# SNAPIN, SNARE-associated protein Snapin, Homo sapiens (entries 1 to 276 of 552)

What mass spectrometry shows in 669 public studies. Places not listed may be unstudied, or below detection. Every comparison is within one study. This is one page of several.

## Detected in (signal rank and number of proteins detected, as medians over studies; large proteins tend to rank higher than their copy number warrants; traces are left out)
jejunal enteroids | no. 660 of 6700 (1 study)
jejunal mucosa | no. 1000 of 6400 (1 study)
transplanted colon organoids | no. 920 of 4700 (1 study)
leukemic stem/progenitor cells | no. 1500 of 7800 (1 study)
HEK293A cells | no. 1100 of 4400 (1 study)
gingival fibroblasts (Homo sapiens with Human alphaherpesvirus 1) | no. 1200 of 5200 (1 study)
hepatocyte-like cells | no. 980 of 3300 (1 study)
substantia nigra | no. 1200 of 5200 (1 study)
mobilized peripheral blood CD34+ cells | no. 1600 of 8300 (1 study)
MO3.13 cells | no. 770 of 1600 (1 study)
hepatic progenitor cells | no. 1100 of 3400 (1 study)
neural stem cells | no. 1800 of 8400 (2 studies, 1100 to 2500)
medulla oblongata | no. 1000 of 2900 (1 study)
iPSC-derived dopaminergic neurons | no. 1800 of 8800 (1 study)
articular chondrocytes | no. 1700 of 7200 (1 study)
retina | no. 900 of 2100 (1 study)
jejunal enterocytes | no. 1600 of 6200 (1 study)
BT-474 cells | no. 1800 of 8000 (2 studies, 1200 to 2400)
skin organoid epidermis | no. 1700 of 7100 (1 study)
spleen | no. 1200 of 3200 (1 study)
mature monocyte-derived dendritic cells (Homo sapiens with human herpesvirus 1) | no. 1300 of 3800 (1 study)
IMR-90 cells | no. 1900 of 7500 (1 study)
peripheral blood mononuclear cells | no. 1800 of 6300 (3 studies, 1400 to 3800)
CD8+ CAR-T cells | no. 1800 of 6400 (1 study)
NB1 cells | no. 2100 of 8300 (2 studies, 2000 to 2200)
memory T cells | no. 1700 of 5500 (1 study)
HL-60 cells | no. 1700 of 5400 (3 studies, 1200 to 3200)
glioblastoma cells | no. 2000 of 7200 (3 studies, 1500 to 4900)
lung adenocarcinoma cells | no. 2000 of 7100 (2 studies, 1900 to 2000)
differentiated neural progenitor cells | no. 1900 of 5900 (1 study)
EA.hy926 cells | no. 2200 of 7900 (2 studies, 2100 to 2200)
pelvis bone marrow | no. 1800 of 5500 (1 study)
skeletal muscle myotubes | no. 1500 of 3400 (2 studies, 780 to 2100)
MM.1S cells | no. 1900 of 5900 (7 studies, 1700 to 4700)
AMO-1 cells | no. 1800 of 5300 (1 study)
A549-ACE2 cells (Homo sapiens with Severe acute respiratory syndrome-related coronavirus) | no. 1900 of 5700 (1 study)
lymphoma cell lines | no. 2400 of 9100 (1 study)
Flp-In 293 cells | no. 2200 of 7700 (1 study)
brainstem organoids | no. 1400 of 3000 (1 study)
vertebra bone marrow | no. 1900 of 5400 (1 study)
circulating osteoprogenitor cells | no. 1400 of 2900 (1 study)
naive T cells | no. 1900 of 5400 (1 study)
HEK293 Flp-In cells | no. 2400 of 8400 (1 study)
patient-derived tumoroids | no. 2100 of 6600 (1 study)
DLD-1 cells | no. 2500 of 8900 (3 studies, 2100 to 3500)
iPSC-derived macrophages | no. 1900 of 5300 (3 studies, 1100 to 2700)
chronic lymphocytic leukemia cells | no. 1600 of 3800 (3 studies, 1600 to 1900)
organotypic epidermis | no. 2200 of 6700 (1 study)
A549 cells (Homo sapiens with Simian adenovirus Y25 with Severe acute respiratory syndrome coronavirus 2) | no. 2100 of 6400 (1 study)
monocyte-derived macrophages | no. 1900 of 5000 (6 studies, 1000 to 2600)
H1299 cells | no. 2100 of 5900 (2 studies, 1800 to 2300)
QBI-293 cells | no. 2300 of 7000 (1 study)
melanoma tumor | no. 1400 of 2700 (1 study)
monocyte-derived mature dendritic cells (Homo sapiens with Human alphaherpesvirus 1) | no. 1700 of 3900 (1 study)
iPSC-derived midbrain dopaminergic neurons | no. 2300 of 6800 (2 studies, 1400 to 3200)
SU-DIPGXIII cells | no. 1400 of 2600 (1 study)
hTERT RPE-1 cells | no. 2300 of 7100 (3 studies, 2000 to 4700)
stratum corneum | no. 1600 of 3500 (1 study)
microglia | no. 2400 of 7200 (1 study)
HMC3 cells | no. 2500 of 8100 (2 studies, 2200 to 2800)
bronchoalveolar lavage fluid | no. 1900 of 4600 (1 study)
A2780 cells | no. 2200 of 6100 (4 studies, 1400 to 2600)
skull bone marrow | no. 1800 of 4300 (1 study)
BEAS-2B cells | no. 2000 of 5100 (2 studies, 1500 to 2600)
lung tumor | no. 2200 of 5900 (2 studies, 1800 to 2600)
melanoma cells | no. 2200 of 6100 (2 studies, 1700 to 2700)
SaOS-2 cells | no. 2100 of 5400 (2 studies, 1500 to 2700)
mature monocyte-derived dendritic cells | no. 1800 of 3800 (1 study)
MD55A3 cells | no. 2500 of 7700 (1 study)
A549-ACE2 cells | no. 2100 of 5400 (2 studies, 1600 to 2600)
OPM-2 cells | no. 2600 of 8100 (1 study)
synovial fibroblasts | no. 2300 of 6000 (1 study)
HCC1937 cells | no. 1900 of 4100 (1 study)
bone marrow mesenchymal progenitor cells | no. 1700 of 3500 (1 study)
SK-N-BE(2)-C cells | no. 2000 of 4700 (1 study)
KM12 cells | no. 2400 of 6700 (1 study)
aortic endothelial cells | no. 2700 of 8600 (1 study)
A549-ACE2 cells (Homo sapiens with Severe acute respiratory syndrome coronavirus 2) | no. 2200 of 5400 (2 studies, 1800 to 2600)
white matter | no. 1800 of 3600 (3 studies, 1700 to 4400)
teratoma | no. 1800 of 3400 (1 study)
kidney organoids | no. 1800 of 3500 (1 study)
bone marrow plasma cells | no. 1600 of 2800 (1 study)
MOLM-13 cells | no. 2100 of 4800 (4 studies, 1100 to 3000)
HEK293T cells | no. 2400 of 6200 (25 studies, middle half 1900 to 2800)
blood outgrowth endothelial cells | no. 2800 of 8300 (1 study)
T-REx-293 cells | no. 2600 of 7100 (2 studies, 2200 to 3000)
AC16 cells | no. 2400 of 6500 (2 studies, 1800 to 3100)
liver endothelial cells | no. 2800 of 8400 (1 study)
Huh7 xenograft tumor (Homo sapiens with Mus musculus) | no. 2000 of 4400 (1 study)
MV4-11 cells | no. 2500 of 6700 (5 studies, 1700 to 3100)
frontal cortex | no. 2000 of 4100 (3 studies, 830 to 2500)
hematopoietic stem cells | no. 1800 of 3500 (1 study)
telencephalic organoids | no. 2400 of 5900 (1 study)
iPSC-derived midbrain progenitor cells | no. 2500 of 6700 (1 study)
diffuse intrinsic pontine glioma cells | no. 1800 of 3300 (1 study)
monocyte-derived mature dendritic cells | no. 2000 of 3900 (1 study)
iPSC-derived microglia | no. 2200 of 4800 (4 studies, 1400 to 4000)
kidney endothelial cells | no. 2900 of 8500 (1 study)
cardiac endothelial cells | no. 2900 of 8400 (1 study)
macrophages | no. 1900 of 3600 (2 studies, 1600 to 2200)
NCI-H660 cells | no. 3100 of 9500 (1 study)
blood neutrophils | no. 2000 of 4000 (6 studies, 1400 to 2200)
adrenal gland | no. 2700 of 6900 (2 studies)
Jurkat cells | no. 2600 of 6500 (14 studies, middle half 1800 to 3500)
epithelium overlying fibroblastic foci | no. 1600 of 2500 (1 study)
brain endothelial cells | no. 3000 of 8500 (1 study)
SUM159PT cells | no. 2400 of 5500 (3 studies, 2400 to 3300)
myoblasts | no. 1900 of 3400 (1 study)
neutrophils | no. 1800 of 3000 (4 studies, 970 to 1900)
lung endothelial cells | no. 3000 of 8500 (1 study)
B cells | no. 2300 of 4900 (2 studies, 770 to 3800)
AGS cells | no. 2400 of 5300 (3 studies, 2100 to 2700)
hepatic stellate cells | no. 2600 of 6400 (1 study)
coronary artery endothelial cells | no. 2300 of 4800 (2 studies, 1700 to 2800)
OCI-AML3 cells | no. 2200 of 4500 (2 studies, 1400 to 2900)
endothelial colony forming cells | no. 3000 of 8300 (1 study)
cultured adipocytes | no. 2500 of 6000 (1 study)
SK-OV-3 cells | no. 2200 of 4400 (4 studies, 460 to 3000)
OVCAR-8 cells | no. 2500 of 6000 (1 study)
adipose tissue mast cells | no. 1800 of 3000 (1 study)
NT2-D1 cells | no. 2300 of 4800 (1 study)
MCF7 and T47D cells | no. 2800 of 7400 (1 study)
pluripotent stem cell-derived neurons | no. 2100 of 4100 (1 study)
fibroblasts (Homo sapiens with Murine respirovirus) | no. 2800 of 7300 (1 study)
CD4+ T cells | no. 2900 of 7700 (2 studies, 1500 to 4300)
dental pulp stem cells | no. 2200 of 4400 (1 study)
HUVEC | no. 2900 of 7500 (4 studies, 2100 to 3000)
Tig120 fibroblasts | no. 1900 of 3500 (1 study)
bone marrow mesenchymal stromal cells | no. 2300 of 4800 (2 studies, 2200 to 2400)
HEK293 cells | no. 2800 of 7000 (32 studies, middle half 2300 to 3500)
A375 cells | no. 2700 of 6500 (8 studies, middle half 2500 to 3000)
lentoid bodies | no. 3100 of 8700 (1 study)
premotor cortex | no. 2100 of 3700 (1 study)
T47D cells | no. 2400 of 4800 (4 studies, 1500 to 3400)
embryonic stem cells | no. 3000 of 8100 (4 studies, 1600 to 4200)
HFF-1 cells | no. 2900 of 7200 (2 studies, 2200 to 3600)
podocytes | no. 1700 of 2400 (1 study)
MDA-MB-415 cells | no. 2200 of 4000 (1 study)
Mono-Mac-6 cells | no. 2600 of 6000 (1 study)
RERF-LC-KJ cells | no. 2000 of 3300 (1 study)
synovial membrane | no. 2900 of 7000 (1 study)
platelets | no. 2000 of 3600 (2 studies, 1800 to 2300)
skin mast cells | no. 1900 of 2900 (1 study)
NCI-H23 cells | no. 2500 of 5400 (2 studies, 1400 to 3700)
monocyte-derived mature dendritic cells (Homo sapiens with Human alphaherpesvirus 2) | no. 2100 of 3900 (1 study)
AML blasts | no. 2400 of 5000 (1 study)
low-density neutrophils | no. 2000 of 3200 (1 study)
mature monocyte-derived dendritic cells (Homo sapiens with human herpesvirus 2) | no. 2100 of 3800 (1 study)
small airway | no. 1800 of 2600 (1 study)
HT-29 cells | no. 3300 of 9100 (3 studies, 3000 to 3700)
medulloblastoma tumor | no. 3200 of 8300 (1 study)
U-87 MG cells | no. 3000 of 7400 (3 studies, 1200 to 5100)
OCI-AML2 cells | no. 2500 of 5200 (2 studies, 2300 to 2800)
JeKo-1 cells | no. 2600 of 5500 (1 study)
neurons | no. 2700 of 5800 (1 study)
induced regulatory T cells | no. 2100 of 3500 (1 study)
pelvis | no. 2600 of 5400 (1 study)
MEG-01 cells | no. 3000 of 7300 (2 studies, 2700 to 3300)
pancreatic tumor | no. 3200 of 8200 (2 studies, 2700 to 3800)
MCF-7 cells | no. 2900 of 6400 (20 studies, middle half 2400 to 3300)
double-positive cells | no. 2700 of 5800 (1 study)
skin | no. 2100 of 3400 (3 studies, 2100 to 2800)
epidermis of skin equivalent | no. 2200 of 3700 (1 study)
cancer-associated fibroblasts | no. 2900 of 6400 (1 study)
RPE1 cells | no. 2400 of 4300 (2 studies, 2000 to 2700)
MM6 cells | no. 2800 of 5900 (1 study)
HMy2.C1R cells | no. 3200 of 7700 (1 study)
U2OS cells | no. 2900 of 6600 (11 studies, middle half 2400 to 3500)
PL-21 cells | no. 2700 of 5700 (1 study)
dermal fibroblasts | no. 2800 of 5800 (5 studies, 680 to 4000)
exocrine pancreas | no. 2800 of 5800 (2 studies, 2200 to 3400)
SeAx cells | no. 2100 of 3500 (1 study)
coronary artery smooth muscle cells | no. 2100 of 3400 (1 study)
H4 neuroglioma cells | no. 2200 of 3500 (1 study)
motor cortex | no. 2000 of 3000 (1 study)
K562 cells | no. 2900 of 6200 (15 studies, middle half 2500 to 3600)
high-grade glioma | no. 2500 of 4600 (1 study)
carotid atherosclerotic plaque | no. 2400 of 4400 (1 study)
MEL202 R625G-DEG cells | no. 3300 of 7900 (1 study)
vertebra | no. 2800 of 5700 (1 study)
PSN1 cells | no. 3500 of 8900 (1 study)
HMEC-1 cells | no. 2100 of 3300 (1 study)
H460 cells | no. 3000 of 6500 (1 study)
prostate cancer cells | no. 3600 of 9600 (1 study)
Ramos cells | no. 3000 of 6600 (3 studies, 2800 to 4600)
medulloblastoma | no. 3200 of 7700 (2 studies, 3100 to 3400)
colon cancer cells | no. 2900 of 6100 (1 study)
keratinocytes | no. 2400 of 4100 (2 studies, 2200 to 2600)
SET-2 cells | no. 2900 of 5900 (1 study)
Burkitt lymphoma tumor | no. 2600 of 4900 (1 study)
myoblasts (Homo sapiens with Zika virus) | no. 2100 of 3300 (1 study)
SD-1 cells | no. 2800 of 5700 (1 study)
activated CD4+ T cells | no. 2200 of 3400 (1 study)
colorectal adenoma | no. 2700 of 5200 (2 studies, 2400 to 3000)
THP-1 macrophages | no. 2800 of 5500 (5 studies, 2400 to 3200)
PeTa cells | no. 2300 of 3700 (1 study)
honeycomb cyst airway | no. 2200 of 3500 (1 study)
paraganglioma | no. 2200 of 3500 (1 study)
choroid plexus organoids | no. 3000 of 6300 (1 study)
T24 cells | no. 2900 of 5700 (3 studies, 860 to 2900)
SNU-423 cells | no. 3100 of 6600 (1 study)
NCI-H2030 cells | no. 3000 of 6200 (1 study)
MFM223 and MDA-MB-231 cells | no. 3100 of 6900 (1 study)
DKFZ-BT40 cells | no. 2800 of 5600 (1 study)
A549 cells (Homo sapiens with Influenza A virus) | no. 3500 of 8600 (3 studies, 3000 to 5400)
SCaBER cells | no. 2800 of 5400 (1 study)
craniopharyngioma | no. 2300 of 3600 (1 study)
SK-N-BE(2) cells | no. 3100 of 6600 (2 studies, 2700 to 3500)
HaCaT cells | no. 3500 of 8400 (3 studies, 3300 to 4300)
Expi293F cells | no. 2200 of 3400 (1 study)
OVSAHO cells | no. 2700 of 5000 (1 study)
skin fibroblasts | no. 2600 of 4500 (3 studies, 560 to 2800)
neural progenitor cells | no. 3300 of 7300 (3 studies, 2300 to 3400)
OCI-AML5 cells | no. 3000 of 5900 (1 study)
ES-2 cells | no. 2700 of 4800 (1 study)
T cells | no. 2700 of 4900 (2 studies, 2500 to 2900)
LM3 cells | no. 2800 of 5300 (1 study)
liver sinusoidal endothelial cells | no. 3200 of 6800 (1 study)
A549 cells (Homo sapiens with Human adenovirus C serotype 5) | no. 2900 of 5600 (1 study)
A549 cells | no. 3300 of 7400 (12 studies, middle half 2600 to 3700)
SKM-1 cells | no. 3000 of 6000 (1 study)
brain | no. 2700 of 4900 (4 studies, 2700 to 3100)
1BR3-hTERT cells | no. 3400 of 7400 (1 study)
umbilical vein endothelial cells | no. 3100 of 6200 (2 studies, 2000 to 4200)
colorectal tumor | no. 3500 of 8000 (2 studies, 3400 to 3600)
ML-2 cells | no. 3000 of 5800 (1 study)
KG-1a cells | no. 3000 of 6000 (1 study)
iPSC-derived cardiomyocytes | no. 3200 of 6500 (3 studies, 2800 to 4000)
monocytes | no. 2400 of 3900 (1 study)
peripheral blood leukemia cells | no. 2900 of 5600 (3 studies, 2500 to 3300)
aortic smooth muscle cells | no. 2900 of 5300 (1 study)
ovarian tumor | no. 3400 of 7300 (3 studies, 3100 to 4400)
CD4+ CAR-T cells | no. 2800 of 5100 (1 study)
UT-7 cells | no. 3000 of 5900 (1 study)
U251 cells | no. 2900 of 5400 (3 studies, 2300 to 3100)
22Rv1 cells | no. 3000 of 5600 (6 studies, 2300 to 4200)
CaOV3 cells | no. 2800 of 5000 (1 study)
SIG-M5 cells | no. 3000 of 5800 (1 study)
DU145 cells | no. 3100 of 6200 (2 studies, 2300 to 4000)
MOLT-4 cells | no. 3000 of 5600 (2 studies, 2700 to 3300)
A549 cells (Homo sapiens with Severe acute respiratory syndrome coronavirus 2) | no. 3100 of 6000 (2 studies, 2200 to 4000)
WaGa cells (Homo sapiens with Merkel cell polyomavirus) | no. 2500 of 4000 (1 study)
MRC-5 cells | no. 3100 of 5900 (1 study)
LP-1 cells | no. 3600 of 8100 (1 study)
Hep3B2.1-7 cells | no. 3300 of 6600 (1 study)
PLB-985 cells | no. 3100 of 5900 (1 study)
bronchial epithelial cells (Homo sapiens with Severe acute respiratory syndrome-related coronavirus) | no. 3000 of 5400 (1 study)
SK-MEL-239 cells | no. 2800 of 4700 (1 study)
iPSC-derived astrocytes (Homo sapiens with JC polyomavirus) | no. 3500 of 7600 (1 study)
A375R cells | no. 3000 of 5600 (1 study)
H441 cells | no. 3600 of 7700 (2 studies, 2900 to 4300)
dermal microvascular endothelial cells | no. 3300 of 6700 (2 studies, 3200 to 3400)
femoral artery | no. 2400 of 3600 (1 study)
imBMEP-A cells | no. 2400 of 3500 (1 study)
LM2 cells | no. 3500 of 7400 (1 study)
pancreatic islets | no. 3400 of 6900 (1 study)
breast tumor | no. 3000 of 5400 (2 studies, 2600 to 3300)
SNU-C5 cells (Homo sapiens with Escherichia coli) | no. 3900 of 9100 (1 study)
JHOC-5 cells | no. 3400 of 6900 (2 studies, 3200 to 3500)
LNCaP cells | no. 3200 of 6300 (3 studies, 2900 to 3800)
SNU-C5 cells | no. 3600 of 8000 (1 study)
granulosa cells | no. 2800 of 4600 (2 studies, 1600 to 3900)
BJ-5ta cells | no. 3300 of 6400 (1 study)
rectal cancer | no. 2600 of 4000 (1 study)
DKFZ-BT66 cells | no. 3100 of 5700 (1 study)
brain microvascular endothelial cells | no. 2900 of 5100 (4 studies, 2300 to 3100)
SH-SY5Y cells | no. 3600 of 7500 (10 studies, middle half 3000 to 4000)
Huh7 cells | no. 3600 of 7800 (6 studies, 2400 to 5200)
THP-1 cells | no. 3200 of 6100 (6 studies, 2400 to 4800)
hESC-derived organoids | no. 3500 of 7200 (1 study)
mammary xenograft tumor (Homo sapiens with Mus musculus) | no. 3700 of 8100 (1 study)
Panc-1 cells | no. 3300 of 6600 (5 studies, 1700 to 3700)
mesenchymal stem cells | no. 3600 of 7500 (1 study)
HepG2 cells | no. 3500 of 7200 (13 studies, middle half 2900 to 4200)
iPSC-derived astrocytes | no. 3400 of 6800 (3 studies, 3000 to 3700)
fibroblasts | no. 2800 of 4700 (3 studies, 2800 to 2900)